Title: Rnf126 – RING-type E3 ubiquitin transferase, Rattus norvegicus

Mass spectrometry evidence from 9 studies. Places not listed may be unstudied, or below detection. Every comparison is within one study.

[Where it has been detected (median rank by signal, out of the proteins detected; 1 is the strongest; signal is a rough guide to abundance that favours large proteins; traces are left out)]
  testis  no. 1500 of 4400 (2 studies, 1200 to 1700)
  PC12 cells  no. 1400 of 3900 (1 study)
  bone marrow mesenchymal stromal cells  no. 2800 of 7300 (1 study)
  submandibular gland  no. 2400 of 4700 (1 study)
  frontal cortex  no. 2800 of 4800 (1 study)
  hippocampus  no. 3800 of 8000 (3 studies, 1500 to 6000)

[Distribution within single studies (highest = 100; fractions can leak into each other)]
  testis 100, skeletal muscle 16, lung 15, kidney 14

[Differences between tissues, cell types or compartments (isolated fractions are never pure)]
  Rattus norvegicus; testis vs kidney: 7.3x higher (n=4)